**pqiB Intermembrane transport protein PqiB, Escherichia coli**

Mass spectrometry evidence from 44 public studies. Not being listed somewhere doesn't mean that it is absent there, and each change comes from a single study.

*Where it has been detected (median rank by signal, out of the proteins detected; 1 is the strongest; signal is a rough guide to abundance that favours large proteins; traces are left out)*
* cultured cells (Escherichia coli with Escherichia virus T7); no. 890 of 2700 (1 study)
* cultured cells; no. 960 of 2100 (33 studies, middle half 750 to 1100)
* biofilm; no. 1100 of 2100 (2 studies, 880 to 1200)
* cultured cells (Escherichia coli with Escherichia phage hildybeyeler); no. 1400 of 2400 (1 study)

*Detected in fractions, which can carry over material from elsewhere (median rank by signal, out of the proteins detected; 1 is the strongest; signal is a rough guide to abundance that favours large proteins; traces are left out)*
* cultured cells, membrane vesicles, gradient fraction 5; no. 80 of 2000 (1 study)
* cultured cells, membrane vesicles, gradient fraction 4; no. 82 of 2000 (1 study)
* cultured cells, membrane vesicles, gradient fraction 6; no. 91 of 2000 (1 study)
* cultured cells, membrane vesicles, gradient fraction 3; no. 91 of 1600 (1 study)
* cultured cells, membrane vesicles, gradient fraction 7; no. 130 of 2000 (1 study)
* cultured cells, membrane vesicles, gradient fraction 11; no. 170 of 1900 (1 study)
* cultured cells, membrane vesicles, gradient fraction 8; no. 190 of 2000 (1 study)
* cultured cells, membrane vesicles; no. 170 of 1500 (1 study)
* cultured cells, membranes; no. 190 of 1600 (2 studies, 120 to 260)
* cultured cells, 30S ribosomal particles; no. 180 of 1000 (1 study)
* cultured cells, 50S ribosomal subunits; no. 150 of 560 (1 study)
* cultured cells, insoluble fraction; no. 470 of 1900 (1 study)

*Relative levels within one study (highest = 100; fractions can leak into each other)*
* fractions of cultured cells: membrane vesicles, gradient fraction 4 100, membrane vesicles, gradient fraction 5 91, membrane vesicles, gradient fraction 3 86, membrane vesicles, gradient fraction 6 75, down to membrane vesicles 46
* fractions of cultured cells: Tris/SDS-soluble fraction 100, Tris/Triton X-100-soluble fraction 70

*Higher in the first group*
* 90 min outgrowth vs stationary phase (0 min) [Escherichia coli K-12 cells growing in LB]: 3.9× (n=2)
* nitroxoline-resistant mutant M10 vs wild type [Escherichia coli ATCC 25922 grown to early stationary phase in Mueller-Hinton broth]: 2.3× (n=4)

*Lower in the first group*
* K4M* strain vs K4e parental strain [engineered formatotrophic Escherichia coli K4 strains]: 6.1× (n=3)
* evolved K4Me1 vs K4e parental strain [engineered formatotrophic Escherichia coli K4 strains]: 5.1× (n=3)
* 0.5 mM IPTG vs no IPTG, phaB plasmid [engineered E. coli strain MX203 cultures]: 2.8× (n=3)

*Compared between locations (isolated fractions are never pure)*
* Tris/Triton X-100-soluble fraction vs Tris-soluble fraction [Escherichia coli K-12 MG1655 cells grown in LB to early stationary phase]: quantified only in Triton-soluble (n=3)
* Tris/SDS-soluble fraction vs Tris-soluble fraction [Escherichia coli K-12 MG1655 cells grown in LB to early stationary phase]: quantified only in SDS-soluble (n=3)